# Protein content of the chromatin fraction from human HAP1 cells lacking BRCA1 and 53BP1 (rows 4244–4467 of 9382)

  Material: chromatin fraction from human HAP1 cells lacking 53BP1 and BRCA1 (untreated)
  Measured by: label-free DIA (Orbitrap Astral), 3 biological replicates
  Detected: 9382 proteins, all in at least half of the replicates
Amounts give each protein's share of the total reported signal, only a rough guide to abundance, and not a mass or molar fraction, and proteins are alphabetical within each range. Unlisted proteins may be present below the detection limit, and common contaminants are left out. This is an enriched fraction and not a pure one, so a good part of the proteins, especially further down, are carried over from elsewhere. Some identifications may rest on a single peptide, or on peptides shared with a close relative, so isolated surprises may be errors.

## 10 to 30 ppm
ABCB10; ACTR10; AGTRAP; ANAPC5; ANKMY2; ANKRD13D/ANKRD13A; ARAP1; ARFGAP1; ARHGEF6; ARID4B; ARL14EP; ARL5B; ATAD5; ATOX1; ATP2C1; ATP5MJ; BAG5; BRCC3; BRD1; CARMIL1; CARNMT1; CBL; CCDC22; CCDC88C; CCS; CDH6; CDK5RAP1.
CDKN2C; CENPQ; CENPT; CEP72; CHUK; CLCN7; CMC1; CNOT10; CNOT2; CNOT6L/CNOT6; COMMD4; COQ7; CREG1; CUTC; CXXC1; CYFIP2; DCTN5; DCUN1D1; DDX55; DHRS3; DNAJC11; DNMT3B/DNMT3A; DNTTIP1; DOCK1; DPH5; DVL1; ECE1.
ELOVL1; ERCC3; EXOC7; EXOC8; FAM107B; FAM20B; FARP2; FASTKD1; FBXW11/BTRC; FIBP; FIGNL1; FITM2; GDAP1; GET1; GGT7; GLUL; GNB1L; GNB2; GPD2; GPT2; GTPBP3; HIF1AN; HMGA2; HOMER2; HOXB4; INTS6; INTS6L/INTS6.
INTS8; ITGA5; ITSN1; KCTD12; KDELR1/KDELR2; KDM2B; KIF20B; KRTCAP2; LEMD3; LLGL2; LNPEP; LTN1; MAP4K3/MAP4K5; MAPK9; MARK3/MARK2/MARK4; MCRIP1; MDP1; MERTK; MGMT; MGST3; Mgu; MIA2; MID1; MIER1; MIOS; MIS12; MOSPD2.
MRFAP1; MRPL48; MRPL53; MRTFA/MRTFB; MSL3; MSTO1; MYO1D; MYO6; NABP2; NAF1; NCAPH2; NDC1; NDST1; NGLY1; NOVA1/NOVA2; NPHP4; NQO2; NSMAF; NSRP1; NUF2; P4HTM; PADI2; PAIP2B; PALM3; PANK1/PANK3; PANK4; PBXIP1.
PEA15; PEX11B; PFN3; PGGT1B; PHF3; PHKA2/PHKA1; PKP2; POMP; POP4; POU2F1; PPIP5K2; PPP2R5A/PPP2R5E; PRKAR2B; PRKD1; PRR11; PTRHD1; RAB33A/RAB33B; RAB6B; RAD1; RAI1; RBM41; RBM45; REEP6; RETREG2; RILPL1/RILPL2; RNASEH2B; RNPC3.
ROCK2; RPS6KB1; RXRB; SATB2; SCOC; SCPEP1; SDF2L1; SETD1A; SGF29; SGSH; SH3BGRL3; SIL1; SIRT3; SLC25A12/SLC25A13; SLC25A22; SLC35F6; SMPD4; SNAP23; SNX17; STAT2; STK11IP; STRN4; STX10; SYNGR1; TAB1; TAF10; TAF12.
TBC1D9B; TECPR2; TERF2IP; TGS1; THNSL1; TMED1; TOX3/TOX4/TOX; TPMT; TTN; UBE2R2; UBXN6; UFSP2; UNG; UQCC1; USP19; USP47; VASP; VCPIP1; VMA22; VPS52; WARS2; WASF1; WASH6P; WASHC2A/WASHC2C; WDR26; WIPF2; YRDC.
ZBTB8OS; ZC3H4; ZCCHC9; ZNF318; ZNF346; ZNF740; ZNF830; ZWINT.